Ssx2ip, Afadin- and alpha-actinin-binding protein in Rattus norvegicus [Q8CGZ2]

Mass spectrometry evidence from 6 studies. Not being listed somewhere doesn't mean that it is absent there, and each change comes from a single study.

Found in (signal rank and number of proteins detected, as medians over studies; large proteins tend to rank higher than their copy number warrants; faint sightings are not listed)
  spermatids | no. 1400 of 4200 (1 study)
  spermatocytes | no. 1400 of 4300 (1 study)
  testis | no. 1800 of 2900 (3 studies, 1500 to 3100)

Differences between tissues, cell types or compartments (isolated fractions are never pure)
  Rattus norvegicus INS-1E cells | nucleus vs total lysate | 5.2-fold higher (n=3)

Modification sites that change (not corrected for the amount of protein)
  S313 phosphorylation (Q8CGZ2): differentiated rat L6 myotubes | hyperosmotic stress vs untreated | 2.3-fold lower (n=3)